**Danio rerio psma8, Proteasome subunit alpha type**

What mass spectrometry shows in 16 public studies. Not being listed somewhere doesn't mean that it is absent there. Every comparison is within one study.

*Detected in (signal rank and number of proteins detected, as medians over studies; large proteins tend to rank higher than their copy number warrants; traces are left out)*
PAC2 cells; rank 270 of 6400 (1 study)
atrium; rank 440 of 5300 (1 study)
endothelial cells; rank 270 of 2000 (1 study)
ventricle; rank 460 of 5000 (1 study)
eye; rank 340 of 2700 (1 study)
larval trunk; rank 560 of 5700 (1 study)
sperm; rank 520 of 4700 (1 study)
testis; rank 270 of 1100 (1 study)
liver; rank 600 of 5200 (1 study)
gut; rank 240 of 480 (1 study)
larva; rank 470 of 1300 (1 study)
heart atrium; rank 410 of 830 (1 study)
heart; rank 510 of 1200 (1 study)
gastrointestinal tract; rank 670 of 1700 (1 study)
embryo; rank 970 of 2700 (2 studies, 550 to 1400)

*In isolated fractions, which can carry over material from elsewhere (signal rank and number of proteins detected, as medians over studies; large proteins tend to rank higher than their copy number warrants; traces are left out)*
lens, nucleus; rank 230 of 1500 (1 study)
lens, cortex; rank 280 of 1600 (1 study)